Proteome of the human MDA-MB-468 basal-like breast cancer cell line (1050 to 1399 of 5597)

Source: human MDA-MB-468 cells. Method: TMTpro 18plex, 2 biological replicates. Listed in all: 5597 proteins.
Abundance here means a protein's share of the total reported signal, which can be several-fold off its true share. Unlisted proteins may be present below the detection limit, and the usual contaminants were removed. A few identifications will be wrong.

rank,symbol,amount (%)
1050,ARHGAP35,0.025
1051,PTK7,0.025
1052,PITPNB,0.025
1053,PDLIM5,0.025
1054,RFC4,0.025
1055,RPL7L1,0.025
1056,GYS1,0.025
1057,PSME2,0.025
1058,PGLS,0.025
1059,RRP9,0.025
1060,ELAC2,0.025
1061,RAP1GDS1,0.025
1062,EIF2B1,0.025
1063,POLR1A,0.025
1064,APRT,0.025
1065,LDHB,0.025
1066,RAB10,0.025
1067,ASPH,0.025
1068,TOMM40,0.025
1069,SH3BP4,0.025
1070,UBE2I,0.025
1071,DDX52,0.025
1072,ITGB4,0.025
1073,EXOC8,0.025
1074,SLC25A11,0.025
1075,GSS,0.025
1076,HNRNPA0,0.025
1077,KIF11,0.025
1078,SET,0.025
1079,NMD3,0.025
1080,RAD50,0.025
1081,GDI1,0.025
1082,PLIN3,0.025
1083,CSTF3,0.025
1084,RTRAF,0.025
1085,LAMP1,0.025
1086,RRP15,0.025
1087,NIPBL,0.025
1088,RASA1,0.025
1089,EPB41L1,0.025
1090,PFAS,0.024
1091,PATL1,0.024
1092,H1-3,0.024
1093,MAN2A1,0.024
1094,ACTR3,0.024
1095,COPS4,0.024
1096,PPP2R1B,0.024
1097,USP5,0.024
1098,ATAD2,0.024
1099,CHAMP1,0.024
1100,TSR1,0.024
1101,NAP1L1,0.024
1102,GGH,0.024
1103,SLC2A1,0.024
1104,ERP44,0.024
1105,AIP,0.024
1106,ATAD1,0.024
1107,PANK4,0.024
1108,NT5DC1,0.024
1109,BYSL,0.024
1110,PRPF40A,0.024
1111,SAFB,0.024
1112,SLK,0.024
1113,PNO1,0.024
1114,SLIRP,0.024
1115,TUBGCP2,0.024
1116,CTNNA1,0.024
1117,EXOC1,0.024
1118,HEATR3,0.024
1119,TOMM22,0.024
1120,DNAAF5,0.024
1121,PRPF19,0.024
1122,COPS3,0.024
1123,PSMB1,0.024
1124,GSR,0.024
1125,CPSF6,0.024
1126,BRD4,0.024
1127,CLASP1,0.024
1128,MOV10,0.024
1129,NF1,0.024
1130,BLTP2,0.024
1131,RDX,0.024
1132,RNF214,0.024
1133,GET3,0.024
1134,CLASP2,0.024
1135,NUP214,0.024
1136,DDX50,0.024
1137,NLN,0.024
1138,ECT2,0.024
1139,CNN2,0.024
1140,RBM14,0.024
1141,SUCLG2,0.024
1142,SBNO1,0.024
1143,ATP6V1A,0.024
1144,DIP2B,0.024
1145,DIMT1,0.024
1146,ARFGEF2,0.024
1147,AAAS,0.024
1148,SLC4A1AP,0.024
1149,SDHA,0.024
1150,ACYP1,0.024
1151,RAB14,0.024
1152,FAM3C,0.024
1153,ACOT7,0.024
1154,MAP3K7,0.024
1155,CAMSAP3,0.023
1156,USP15,0.023
1157,BAG2,0.023
1158,SH3GLB1,0.023
1159,PCYOX1,0.023
1160,MCCC2,0.023
1161,ANXA4,0.023
1162,ATP1B1,0.023
1163,TRIM29,0.023
1164,RNASEH2B,0.023
1165,DBNL,0.023
1166,SUGP2,0.023
1167,LARP4,0.023
1168,MYL6,0.023
1169,FANCI,0.023
1170,GNE,0.023
1171,KDM1A,0.023
1172,HLTF,0.023
1173,NUP50,0.023
1174,BRAT1,0.023
1175,EPS15,0.023
1176,MAP2K3,0.023
1177,HMGB1,0.023
1178,FTSJ3,0.023
1179,GPKOW,0.023
1180,DICER1,0.023
1181,HNRNPH1,0.023
1182,ILVBL,0.023
1183,PHIP,0.023
1184,XPO4,0.023
1185,SRI,0.023
1186,TANC1,0.023
1187,FSCN1,0.023
1188,ARL3,0.023
1189,TMOD3,0.023
1190,THOC1,0.023
1191,HID1,0.023
1192,GOLGA4,0.023
1193,OSBP,0.023
1194,NIPSNAP2,0.023
1195,UBE2M,0.023
1196,ARHGEF1,0.023
1197,PIR,0.023
1198,MYO1E,0.023
1199,RALY,0.023
1200,PSMB4,0.023
1201,PACS1,0.023
1202,NUP188,0.023
1203,PTGES2,0.023
1204,MAGOH,0.023
1205,SLC25A1,0.023
1206,SRRM1,0.023
1207,KEAP1,0.023
1208,VIRMA,0.023
1209,PSPH,0.023
1210,ACSS2,0.023
1211,LLGL2,0.023
1212,HADH,0.023
1213,CBR1,0.023
1214,ATP5F1C,0.023
1215,DHX8,0.023
1216,ATP5PD,0.023
1217,CDC37,0.023
1218,UCHL5,0.023
1219,NOC4L,0.023
1220,COLGALT1,0.023
1221,PDCD5,0.023
1222,EIF3H,0.023
1223,AP2B1,0.022
1224,TMX3,0.022
1225,KDM3B,0.022
1226,CSNK1A1,0.022
1227,HDAC6,0.022
1228,ANKRD17,0.022
1229,MT-CO2,0.022
1230,RPP38,0.022
1231,COG1,0.022
1232,EFL1,0.022
1233,LRRFIP1,0.022
1234,ESF1,0.022
1235,DDX54,0.022
1236,PIK3C3,0.022
1237,SPR,0.022
1238,GCDH,0.022
1239,GLOD4,0.022
1240,EPS8L1,0.022
1241,PBK,0.022
1242,ARFGEF1,0.022
1243,TEX10,0.022
1244,LAMP2,0.022
1245,INPPL1,0.022
1246,UQCRC2,0.022
1247,RPL36,0.022
1248,PCMT1,0.022
1249,CUL2,0.022
1250,APMAP,0.022
1251,KIF2C,0.022
1252,WDR43,0.022
1253,THADA,0.022
1254,VPS29,0.022
1255,RAB3GAP1,0.022
1256,TMEM87A,0.022
1257,DHCR24,0.022
1258,SARNP,0.022
1259,RHPN2,0.022
1260,RPL19,0.022
1261,CYB5R1,0.022
1262,PDXK,0.022
1263,TUBGCP3,0.022
1264,TJP1,0.022
1265,SUPV3L1,0.022
1266,RPL30,0.022
1267,TSNAX,0.022
1268,SNRPG,0.022
1269,PTPN2,0.022
1270,MRTO4,0.022
1271,PRDX4,0.022
1272,ARF4,0.022
1273,WDR6,0.022
1274,SPTLC1,0.022
1275,SNRPA1,0.022
1276,SCRIB,0.022
1277,PSMB2,0.022
1278,ITGA2,0.022
1279,GRSF1,0.022
1280,SH3KBP1,0.022
1281,CTNNBL1,0.022
1282,LONP2,0.022
1283,SEPTIN10,0.022
1284,PES1,0.022
1285,NCAPH,0.022
1286,ATP6AP1,0.022
1287,WFS1,0.022
1288,FERMT2,0.022
1289,ROCK2,0.022
1290,CBX3,0.022
1291,H1-0,0.022
1292,MAT2B,0.022
1293,LGALS3BP,0.022
1294,FUCA2,0.022
1295,ASRGL1,0.022
1296,POLA1,0.022
1297,NIFK,0.022
1298,SERPINB6,0.021
1299,CPSF1,0.021
1300,CYP51A1,0.021
1301,ELAVL1,0.021
1302,IK,0.021
1303,ERP29,0.021
1304,ATP6V1E1,0.021
1305,RAB11FIP1,0.021
1306,BCLAF1,0.021
1307,STAM,0.021
1308,RPS24,0.021
1309,SNX5,0.021
1310,LMNB2,0.021
1311,COPS5,0.021
1312,SMARCC1,0.021
1313,DNAJA2,0.021
1314,GATD3B,0.021
1315,GNAS,0.021
1316,C1QBP,0.021
1317,PSMA5,0.021
1318,UFD1,0.021
1319,RBM4,0.021
1320,ARAP1,0.021
1321,NVL,0.021
1322,NIT2,0.021
1323,STIM1,0.021
1324,GLUD1,0.021
1325,PPP4R3A,0.021
1326,MRPL15,0.021
1327,ANKMY2,0.021
1328,ERCC3,0.021
1329,VBP1,0.021
1330,RFC5,0.021
1331,PTPN23,0.021
1332,WRNIP1,0.021
1333,WARS1,0.021
1334,CPSF7,0.021
1335,HIP1R,0.021
1336,PGM2,0.021
1337,SPC25,0.021
1338,MED23,0.021
1339,EFHD1,0.021
1340,PELP1,0.021
1341,TBL1XR1,0.021
1342,SKIC8,0.021
1343,NOP9,0.021
1344,NHLRC2,0.021
1345,PSMB3,0.021
1346,NOP14,0.021
1347,RDH11,0.021
1348,TRIP12,0.021
1349,CCDC47,0.021
1350,BID,0.021
1351,MOGS,0.021
1352,USP10,0.021
1353,PRPS2,0.021
1354,TCAF1,0.021
1355,CWF19L1,0.021
1356,PARN,0.021
1357,DDX39A,0.021
1358,WASHC5,0.021
1359,DFFA,0.021
1360,ATRX,0.021
1361,SDHB,0.021
1362,ARMC6,0.021
1363,COX5B,0.021
1364,PFDN2,0.021
1365,BPNT1,0.021
1366,FYTTD1,0.021
1367,RIC8A,0.021
1368,RPL34,0.021
1369,NIBAN2,0.021
1370,PDAP1,0.021
1371,MRPL1,0.02
1372,TRAPPC11,0.02
1373,FHOD1,0.02
1374,PSMB5,0.02
1375,DDX42,0.02
1376,RP2,0.02
1377,UPF3B,0.02
1378,GIPC1,0.02
1379,PMPCA,0.02
1380,VPS53,0.02
1381,EPS8L2,0.02
1382,FASTKD5,0.02
1383,MAP7,0.02
1384,FAHD2A,0.02
1385,SEC24A,0.02
1386,CTTN,0.02
1387,EML4,0.02
1388,ANXA7,0.02
1389,ALDH16A1,0.02
1390,TPM4,0.02
1391,SLC25A6,0.02
1392,RRAGC,0.02
1393,GPS1,0.02
1394,TCEA1,0.02
1395,ABCC1,0.02
1396,FKBP5,0.02
1397,DCAF1,0.02
1398,ZNF622,0.02
1399,XAB2,0.02